Arabidopsis thaliana At5g64130 – (thale cress) hypothetical protein

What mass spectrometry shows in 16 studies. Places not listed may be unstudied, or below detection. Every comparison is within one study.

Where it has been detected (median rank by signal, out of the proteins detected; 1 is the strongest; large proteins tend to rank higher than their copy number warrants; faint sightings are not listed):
- leaf epidermis	#1500 of 3700 (1 study)
- rosette	#1300 of 2500 (1 study)
- leaf epidermis (Arabidopsis thaliana with Fusarium graminearum)	#1700 of 3600 (1 study)
- whole plant	#1900 of 4500 (4 studies, 1600 to 3200)
- seedling	#2200 of 4700 (4 studies, 620 to 3000)

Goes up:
- 150 mM NaCl for 2 days vs untreated, in Col-0 — seedlings of Arabidopsis thaliana Col-0 — 3.8-fold (n=3)

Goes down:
- carbon starvation vs control with carbon — Arabidopsis thaliana Col-0 plants — 4-fold (n=4)
- carbon starvation vs control with carbon, in atg5 knockout — Arabidopsis thaliana plants — 2.5-fold (n=4)
- nitrogen starvation vs control with nitrogen, in atg5 knockout — Arabidopsis thaliana plants — 1.8-fold (n=4)
- carbon starvation vs control with carbon, in atg7 knockout — Arabidopsis thaliana plants — 2.9-fold (n=4); this study has 3 more such comparisons

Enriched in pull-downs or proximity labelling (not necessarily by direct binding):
- MKK2-TurboID pull-down vs TurboID alone — streptavidin-enriched biotinylated proteins from aerial parts of estradiol-induced transgenic Arabidopsis thaliana plants — quantified only in MKK2-TurboID (n=3)
- BIN2-YFP-TurboID vs YFP-YFP-TurboID proximity labeling — transgenic Arabidopsis thaliana seedlings expressing TurboID fusions, grown 16 days on 14N or 15N medium — 5.9-fold (n=2)
- GBPL3-TurboID-3HA pull-down vs wild-type control pull-down — streptavidin pull-downs from biotin-treated 7-day-old Arabidopsis thaliana seedlings — quantified only in GBPL3 bait (n=2)
- PNET1-TurboID pull-down vs wild type — streptavidin pull-downs of biotinylated proteins from 4-day-old Arabidopsis thaliana seedlings — quantified only in PNET1-TurboID (n=2)

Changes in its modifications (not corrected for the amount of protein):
- K48 ubiquitination (K-ε-GG) (AT5G64130): dexamethasone (10 µM, 6 h, VND7 induction) vs mock, in VND7-VP16-GR line — 10-day-old Arabidopsis thaliana seedlings — 2.6-fold higher (n=4)